# Arabidopsis thaliana Late embryogenesis abundant domain-containing protein / LEA domain-containing protein (At1g72100)

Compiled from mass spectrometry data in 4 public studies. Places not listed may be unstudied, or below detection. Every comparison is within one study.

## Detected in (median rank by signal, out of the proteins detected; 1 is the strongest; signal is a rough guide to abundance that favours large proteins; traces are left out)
* dry seed — no. 240 of 2800 (1 study)
* seed — no. 390 of 4400 (2 studies, 280 to 490)

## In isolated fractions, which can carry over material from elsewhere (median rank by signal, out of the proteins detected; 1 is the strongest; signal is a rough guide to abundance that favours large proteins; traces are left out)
* seed, polysomes — no. 140 of 5300 (1 study)
* seed, monosomes — no. 720 of 6300 (1 study)

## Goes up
* seeds of Arabidopsis thaliana accession Cvi-0 vs seeds of Arabidopsis thaliana accession Col-0 | Cvi-0 vs Col-0, imbibed seeds, monosomal fraction | 9.7-fold (n=3)
* seeds of Arabidopsis thaliana accession Cvi-0 vs seeds of Arabidopsis thaliana accession Col-0 | Cvi-0 vs Col-0, imbibed seeds, polysomal fraction | 2.8-fold (n=3)

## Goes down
* dry seeds of Arabidopsis thaliana | YFP-AFP2 overexpression vs dwa1 dwa2 double mutant, both in dwa1 dwa2 background | 1.6-fold (n=3)
* seeds of Arabidopsis thaliana accession Col-0 | imbibed (48 h) vs after-ripened seeds, monosomal fraction | 4.5-fold (n=3)